**CAMPLR22A2D_LOCUS1074, Superoxide dismutase in Triticum aestivum [H9NAV6]**

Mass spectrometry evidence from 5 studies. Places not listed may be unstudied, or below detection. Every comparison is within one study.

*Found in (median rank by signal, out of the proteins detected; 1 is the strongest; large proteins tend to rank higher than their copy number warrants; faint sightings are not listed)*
* leaf; #880 of 2100 (2 studies, 22 to 1700)
* root; #3800 of 6100 (1 study)

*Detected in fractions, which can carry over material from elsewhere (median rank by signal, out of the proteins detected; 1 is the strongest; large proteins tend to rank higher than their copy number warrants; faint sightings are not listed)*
* grain flour, salt-soluble albumin and globulin extract; #51 of 180 (1 study)
* grain flour, albumin/globulin extract; #82 of 430 (1 study)

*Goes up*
* leaves of hydroponically grown wheat seedlings (cultivar Leningradskaya 6); drought (20% PEG-6000, 8 days) vs control: 2× (n=3)